**UPP1 – Uridine phosphorylase 1 in Canis lupus**

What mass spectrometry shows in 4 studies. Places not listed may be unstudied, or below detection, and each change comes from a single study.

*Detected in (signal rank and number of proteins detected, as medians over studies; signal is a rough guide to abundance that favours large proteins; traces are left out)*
- MDCK cells (Canis lupus familiaris with Influenza A virus): rank 120 of 1300 (1 study)
- SI-6 cells (Canis lupus familiaris with Influenza A virus): rank 130 of 1300 (1 study)
- endothelial colony-forming cells: rank 360 of 7200 (1 study)

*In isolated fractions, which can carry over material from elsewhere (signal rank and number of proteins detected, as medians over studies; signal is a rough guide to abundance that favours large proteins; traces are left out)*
- MDCK cells, extracellular vesicles: rank 130 of 680 (2 studies, 110 to 140)